**Danio rerio Large ribosomal subunit protein uL16m (mrpl16) [B8JM36]**

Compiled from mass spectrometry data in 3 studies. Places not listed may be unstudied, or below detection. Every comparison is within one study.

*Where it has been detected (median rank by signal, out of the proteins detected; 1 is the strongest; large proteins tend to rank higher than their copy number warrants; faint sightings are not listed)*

- ventricle [#3100 of 5000 (1 study)]
- larval trunk [#3500 of 5700 (1 study)]
- atrium [#3700 of 5300 (1 study)]
- PAC2 cells [#4200 of 6400 (1 study)]

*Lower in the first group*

- day 28 (late stationary phase) vs day 4 (early exponential phase) [zebrafish PAC2 embryonic cell line cultured cells]: 1.7-fold (n=3)